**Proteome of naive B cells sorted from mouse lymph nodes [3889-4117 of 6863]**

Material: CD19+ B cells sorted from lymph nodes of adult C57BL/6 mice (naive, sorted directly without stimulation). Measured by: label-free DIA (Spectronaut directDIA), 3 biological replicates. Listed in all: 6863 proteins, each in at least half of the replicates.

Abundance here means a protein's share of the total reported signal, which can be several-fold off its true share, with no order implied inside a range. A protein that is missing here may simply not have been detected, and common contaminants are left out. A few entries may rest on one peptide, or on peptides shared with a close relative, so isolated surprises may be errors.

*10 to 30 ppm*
Aamdc (Mth938 domain-containing protein) [Q8R0P4]; Ampd3 (AMP deaminase 3) [O08739]; Atp6v1f (V-type proton ATPase subunit F) [Q9D1K2]; Bcl7c (B-cell CLL/lymphoma 7 protein family member C) [O08664]; Camk2b (Calcium/calmodulin-dependent protein kinase type II subunit beta) [P28652]; Ccs (Copper chaperone for superoxide dismutase) [Q9WU84]; Csnk1g2 (Casein kinase I isoform gamma-2) [Q8BVP5]; Dad1 (Dolichyl-diphosphooligosaccharide--protein glycosyltransferase subunit DAD1) [P61804]; Dars2 (Aspartate--tRNA ligase, mitochondrial) [Q8BIP0]; Ddx54 (ATP-dependent RNA helicase DDX54) [Q8K4L0]; Dglucy (D-glutamate cyclase, mitochondrial) [Q8BH86]; Dnajc5 (DnaJ homolog subfamily C member 5) [P60904]; Dynll2 (Dynein light chain 2, cytoplasmic) [Q9D0M5].
Ehbp1l1 (EH domain-binding protein 1-like protein 1) [Q99MS7]; Fbxo7 (F-box only protein 7) [Q3U7U3]; Fcgrt (IgG receptor FcRn large subunit p51) [Q61559]; Get4 (Golgi to ER traffic protein 4 homolog) [Q9D1H7]; Glcci1 (Glucocorticoid-induced transcript 1 protein) [Q8K3I9]; Hint2 (Adenosine 5'-monophosphoramidase HINT2) [Q9D0S9]; Hps5 (BLOC-2 complex member HPS5) [P59438]; Ibtk (Inhibitor of Bruton tyrosine kinase) [Q6ZPR6]; Irak2 (Interleukin-1 receptor-associated kinase-like 2) [Q8CFA1]; Itpkb (B2Kinase) [B2RXC2]; Kansl1 (KAT8 regulatory NSL complex subunit 1) [Q80TG1]; Kcmf1 (E3 ubiquitin-protein ligase KCMF1) [Q80UY2]; Kdm2b (Lysine-specific demethylase 2B) [Q6P1G2].
Lmbrd1 (Lysosomal cobalamin transport escort protein LMBD1) [Q8K0B2]; Lmf2 (Lipase maturation factor 2) [Q8C3X8]; Lztfl1 (Leucine zipper transcription factor-like protein 1) [Q9JHQ5]; Man2b2 (Epididymis-specific alpha-mannosidase) [O54782]; Map3k3 (Mitogen-activated protein kinase kinase kinase 3) [Q61084]; Marchf5 (E3 ubiquitin-protein ligase MARCHF5) [Q3KNM2]; Mcrs1 (Microspherule protein 1) [Q99L90]; Mob1a (MOB kinase activator 1A) [Q921Y0]; Mpg (DNA-3-methyladenine glycosylase) [Q04841]; Mrpl45 (Large ribosomal subunit protein mL45) [Q9D0Q7]; Mtm1 (Myotubularin) [Q9Z2C5]; Myl11 (Myosin regulatory light chain 11) [P97457]; Naglu (Naglu) [O54752].
Ndufaf7 (Protein arginine methyltransferase NDUFAF7, mitochondrial) [Q9CWG8]; Nfkbia (NF-kappa-B inhibitor alpha) [Q9Z1E3]; Parp4 (Protein mono-ADP-ribosyltransferase PARP4) [E9PYK3]; Patl1 (Protein PAT1 homolog 1) [Q3TC46]; Pdxdc1 (Pyridoxal-dependent decarboxylase domain-containing protein 1) [Q99K01]; Pfdn4 (Q3Prefoldin subunit 4) [Q3UWL8]; Pias1 (E3 SUMO-protein ligase PIAS1) [O88907]; Pias4 (E3 SUMO-protein ligase PIAS4) [Q9JM05]; Pola1 (DNA polymerase alpha catalytic subunit) [P33609]; Ppp4r3b (Serine/threonine-protein phosphatase 4 regulatory subunit 3B) [Q922R5]; Prkaca (cAMP-dependent protein kinase catalytic subunit alpha) [P05132]; Pus7l (Pseudouridylate synthase PUS7L) [Q8CE46]; Q8C5K5 (Uncharacterized protein CXorf38 homolog).
Q8WUR0 (Protein C19orf12 homolog); Qtrt2 (Queuine tRNA-ribosyltransferase accessory subunit 2) [B8ZXI1]; Rpp38 (Ribonuclease P protein subunit p38) [Q80UU2]; Rrp1b (Ribosomal RNA processing protein 1 homolog B) [Q91YK2]; Runx3 (Runt-related transcription factor 3) [Q64131]; Sap30l (Histone deacetylase complex subunit SAP30L) [Q5SQF8]; Sdf2 (Stromal cell-derived factor 2) [Q9DCT5]; Sdhd (Succinate dehydrogenase [ubiquinone] cytochrome b small subunit, mitochondrial) [Q9CXV1]; Spen (Msx2-interacting protein) [Q62504]; Stard10 (START domain-containing protein 10) [Q9JMD3]; Tbce (Tubulin-specific chaperone E) [Q8CIV8]; Tent4b (Terminal nucleotidyltransferase 4B) [Q68ED3]; Terf1 (Telomeric repeat-binding factor 1) [P70371].
Thbs1 (Thrombospondin-1) [P35441]; Tle4 (Transducin-like enhancer protein 4) [Q62441]; Tmem168 (Transmembrane protein 168) [Q91VX9]; Top3b (DNA topoisomerase 3-beta-1) [Q9Z321]; Ube2e1 (Ubiquitin-conjugating enzyme E2 E1) [P52482]; Ubqln4 (Ubiquilin-4) [Q99NB8]; Ubxn4 (UBX domain-containing protein 4) [Q8VCH8]; Yju2 (Splicing factor YJU2) [Q9D6J3].

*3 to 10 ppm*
Abhd16a (Phosphatidylserine lipase ABHD16A) [Q9Z1Q2]; Actn1 (Alpha-actinin-1) [Q7TPR4]; Adap1 (E9ArfGAP with dual PH domains 1) [E9PY16]; Afg3l1 (Mitochondrial inner membrane m-AAA protease component AFG3L1) [Q920A7]; Ahdc1 (Transcription factor Gibbin) [Q6PAL7]; Ano6 (Anoctamin-6) [Q6P9J9]; Arl3 (ADP-ribosylation factor-like protein 3) [Q9WUL7]; Bicra (BRD4-interacting chromatin-remodeling complex-associated protein) [F8VPZ9]; Bicral (BRD4-interacting chromatin-remodeling complex-associated protein-like) [Q8CHH5]; C1d (Nuclear nucleic acid-binding protein C1D) [O35473].
Card19 (Caspase recruitment domain-containing protein 19) [Q9D1I2]; Card6 (E9Caspase recruitment domain family, member 6) [E9PWH2]; Casc3 (Protein CASC3) [Q8K3W3]; Casp2 (Caspase-2) [P29594]; Ccnl2 (Cyclin-L2) [Q9JJA7]; Cd53 (Leukocyte surface antigen CD53) [Q61451]; Chmp2b (Charged multivesicular body protein 2b) [Q8BJF9]; Chmp5 (Charged multivesicular body protein 5) [Q9D7S9]; Cib1 (Calcium and integrin-binding protein 1) [Q9Z0F4]; Clk3 (Dual specificity protein kinase CLK3) [O35492].
Cnot11 (CCR4-NOT transcription complex subunit 11) [Q9CWN7]; Cog3 (Conserved oligomeric Golgi complex subunit 3) [Q8CI04]; Cog7 (Conserved oligomeric Golgi complex subunit 7) [Q3UM29]; Coq9 (Ubiquinone biosynthesis protein COQ9, mitochondrial) [Q8K1Z0]; Dapp1 (Dual adapter for phosphotyrosine and 3-phosphotyrosine and 3-phosphoinositide) [Q9QXT1]; Dcaf11 (DDB1- and CUL4-associated factor 11) [Q91VU6]; Dcaf5 (DDB1- and CUL4-associated factor 5) [Q80T85]; Dcun1d5 (DCN1-like protein 5) [Q9CXV9]; Ddah2 (Putative hydrolase DDAH2) [Q99LD8]; Dennd4c (DENN domain-containing protein 4C) [A6H8H2].
Dut (Deoxyuridine 5'-triphosphate nucleotidohydrolase) [Q9CQ43]; Ears2 (Nondiscriminating glutamyl-tRNA synthetase EARS2, mitochondrial) [Q9CXJ1]; Ecsit (Evolutionarily conserved signaling intermediate in Toll pathway, mitochondrial) [Q9QZH6]; Eif1ad (Probable RNA-binding protein EIF1AD) [Q3THJ3]; Emc3 (ER membrane protein complex subunit 3) [Q99KI3]; Esf1 (ESF1 homolog) [Q3V1V3]; Exog (Nuclease EXOG, mitochondrial) [Q8C163]; Fah (Fumarylacetoacetase) [P35505]; Fhip2a (FHF complex subunit HOOK interacting protein 2A) [Q8CDM8]; Flot2 (Flotillin-2) [Q60634].
Fxr2 (RNA-binding protein FXR2) [Q9WVR4]; Gba2 (Non-lysosomal glucosylceramidase) [Q69ZF3]; Gcc1 (GRIP and coiled-coil domain-containing protein 1) [Q9D4H2]; Gemin2 (Gem-associated protein 2) [Q9CQQ4]; Gemin4 (Q3Gem-associated protein 4) [Q3URX8]; Glyctk (Glycerate kinase) [Q8QZY2]; Golph3l (Golgi phosphoprotein 3-like) [Q8R088]; Gpn1 (GPN-loop GTPase 1) [Q8VCE2]; Hacd2 (Very-long-chain (3R)-3-hydroxyacyl-CoA dehydratase 2) [Q9D3B1]; Hace1 (E3 ubiquitin-protein ligase HACE1) [Q3U0D9].
Haus5 (HAUS augmin-like complex subunit 5) [Q9D786]; Hgh1 (Protein HGH1 homolog) [Q8C3I8]; Hira (Protein HIRA) [Q61666]; Hsf1 (Heat shock factor protein 1) [P38532]; Icam1 (Intercellular adhesion molecule 1) [P13597]; Idnk (Probable gluconokinase) [Q8R0J8]; Imp3 (U3 small nucleolar ribonucleoprotein protein IMP3) [Q921Y2]; Impdh1 (Inosine-5'-monophosphate dehydrogenase 1) [P50096]; Ints12 (Integrator complex subunit 12) [Q9D168]; Jmjd1c (Probable JmjC domain-containing histone demethylation protein 2C) [Q69ZK6].
Kdsr (3-ketodihydrosphingosine reductase) [Q6GV12]; Klf13 (Krueppel-like factor 13) [Q9JJZ6]; Lars2 (Probable leucine--tRNA ligase, mitochondrial) [Q8VDC0]; Lgals3 (Galectin-3) [P16110]; Lrrk1 (Leucine-rich repeat serine/threonine-protein kinase 1) [Q3UHC2]; Map3k4 (Mitogen-activated protein kinase kinase kinase 4) [O08648]; Mapk11 (Mitogen-activated protein kinase 11) [Q9WUI1]; Mapkapk3 (MAP kinase-activated protein kinase 3) [Q3UMW7]; Med27 (Mediator of RNA polymerase II transcription subunit 27) [Q9DB40]; Mef2d (Myocyte-specific enhancer factor 2D) [Q63943].
Mrpl14 (Large ribosomal subunit protein uL14m) [Q9D1I6]; Mrpl2 (Large ribosomal subunit protein uL2m) [Q9D773]; Mrpl24 (Large ribosomal subunit protein uL24m) [Q9CQ06]; Mrpl28 (Large ribosomal subunit protein bL28m) [Q9D1B9]; Mrpl38 (Large ribosomal subunit protein mL38) [Q8K2M0]; Mrpl49 (Large ribosomal subunit protein mL49) [Q9CQ40]; Mrpl58 (Large ribosomal subunit protein mL62) [Q8R035]; Mrps35 (Small ribosomal subunit protein mS35) [Q8BJZ4]; Mtmr14 (Phosphatidylinositol-3,5-bisphosphate 3-phosphatase MTMR14) [Q8VEL2]; Myl4 (Myosin light chain 4) [P09541].
Nab2 (NGFI-A-binding protein 2) [Q61127]; Nbn (Nibrin) [Q9R207]; Ndufb8 (NADH dehydrogenase [ubiquinone] 1 beta subcomplex subunit 8, mitochondrial) [Q9D6J5]; Nhej1 (Non-homologous end-joining factor 1) [Q3KNJ2]; Nme7 (Nucleoside diphosphate kinase homolog 7) [Q9QXL8]; Noc3l (Nucleolar complex protein 3 homolog) [Q8VI84]; Nudcd2 (NudC domain-containing protein 2) [Q9CQ48]; Numb (Protein numb homolog) [Q9QZS3]; Odr4 (Protein odr-4 homolog) [Q4PJX1]; Os9 (Protein OS-9) [Q8K2C7].
Ovca2 (Esterase OVCA2) [Q9D7E3]; P01750 (Ig heavy chain V region 102); Parp10 (Protein mono-ADP-ribosyltransferase PARP10) [Q8CIE4]; Pih1d1 (PIH1 domain-containing protein 1) [Q9CQJ2]; Pnpo (Pyridoxine-5'-phosphate oxidase) [Q91XF0]; Pola2 (DNA polymerase alpha subunit B) [P33611]; Polr1g (DNA-directed RNA polymerase I subunit RPA34) [Q76KJ5]; Postn (Periostin) [Q62009]; Pot1 (Protection of telomeres protein 1) [Q91WC1]; Ppm1m (Protein phosphatase 1M) [Q8BU27].
Praf2 (PRA1 family protein 2) [Q9JIG8]; Ptpn18 (Tyrosine-protein phosphatase non-receptor type 18) [Q61152]; Rbl2 (Retinoblastoma-like protein 2) [Q64700]; Rbm12b2 (RNA-binding protein 12B-B) [Q66JV4]; Rbm45 (RNA-binding protein 45) [Q8BHN5]; Recql5 (ATP-dependent DNA helicase Q5) [Q8VID5]; Rmdn1 (Regulator of microtubule dynamics protein 1) [Q9DCV4]; Rprd1a (Regulation of nuclear pre-mRNA domain-containing protein 1A) [Q8VDS4]; Rps27l (Small ribosomal subunit protein eS27-like) [Q6ZWY3]; Rsrc2 (Arginine/serine-rich coiled-coil protein 2) [A2RTL5].
Rubcnl (Protein associated with UVRAG as autophagy enhancer) [Q3TD16]; Rwdd1 (RWD domain-containing protein 1) [Q9CQK7]; Scyl3 (Protein-associating with the carboxyl-terminal domain of ezrin) [Q9DBQ7]; Senp1 (Sentrin-specific protease 1) [P59110]; Sepsecs (O-phosphoseryl-tRNA(Sec) selenium transferase) [Q6P6M7]; Sgpp1 (Sphingosine-1-phosphate phosphatase 1) [Q9JI99]; Sh3bp2 (SH3 domain-binding protein 2) [Q06649]; Sirt1 (NAD-dependent protein deacetylase sirtuin-1) [Q923E4]; Slamf1 (Signaling lymphocytic activation molecule) [Q9QUM4]; Slc25a19 (Mitochondrial thiamine pyrophosphate carrier) [Q9DAM5].
Slc39a7 (Zinc transporter SLC39A7) [Q31125]; Smg9 (Nonsense-mediated mRNA decay factor SMG9) [Q9DB90]; Sphk2 (Sphingosine kinase 2) [Q9JIA7]; Sra1 (Steroid receptor RNA activator 1) [Q80VJ2]; Sun1 (SUN domain-containing protein 1) [Q9D666]; Suv39h1 (Histone-lysine N-methyltransferase SUV39H1) [O54864]; Tab1 (TGF-beta-activated kinase 1 and MAP3K7-binding protein 1) [Q8CF89]; Taco1 (Translational activator of cytochrome c oxidase 1) [Q8K0Z7]; Taf5l (TAF5-like RNA polymerase II p300/CBP-associated factor-associated factor 65 kDa subunit 5L) [Q91WQ5]; Taf7 (Transcription initiation factor TFIID subunit 7) [Q9R1C0].
Taok1 (Serine/threonine-protein kinase TAO1) [Q5F2E8]; Timm9 (Mitochondrial import inner membrane translocase subunit Tim9) [Q9WV98]; Tk2 (Thymidine kinase 2, mitochondrial) [Q9R088]; Tmem123 (Porimin) [Q91Z22]; Tmem160 (Transmembrane protein 160) [Q9D938]; Tmem87a (Transmembrane protein 87A) [Q8BXN9]; Tomm20 (Mitochondrial import receptor subunit TOM20 homolog) [Q9DCC8]; Trappc9 (Trafficking protein particle complex subunit 9) [Q3U0M1]; Trim30a (Tripartite motif-containing protein 30A) [P15533]; Trmt11 (tRNA (guanine(10)-N(2))-methyltransferase TRMT11) [Q9CWH5].
Tsc1 (Hamartin) [Q9EP53]; Tsen34 (tRNA-splicing endonuclease subunit Sen34) [Q8BMZ5]; Tubgcp6 (Gamma-tubulin complex component 6) [G5E8P0]; Txnl4a (Thioredoxin-like protein 4A) [P83877]; Tyk2 (Non-receptor tyrosine-protein kinase TYK2) [Q9R117]; Ubap2 (Ubiquitin-associated protein 2) [Q91VX2]; Ubr3 (E3 ubiquitin-protein ligase UBR3) [Q5U430]; Ulk3 (Serine/threonine-protein kinase ULK3) [Q3U3Q1]; Upf3b (Q3UPF3 regulator of nonsense transcripts homolog B (yeast)) [Q3ULL6]; Use1 (Vesicle transport protein USE1) [Q9CQ56].
Vps72 (Vacuolar protein sorting-associated protein 72 homolog) [Q62481]; Wdr48 (WD repeat-containing protein 48) [Q8BH57]; Whr1 (Winged helix repair factor 1) [Q9JHN8]; Wwp2 (NEDD4-like E3 ubiquitin-protein ligase WWP2) [Q9DBH0]; Zbtb11 (Zinc finger and BTB domain-containing protein 11) [G5E8B9]; Zbtb14 (Zinc finger and BTB domain-containing protein 14) [Q08376].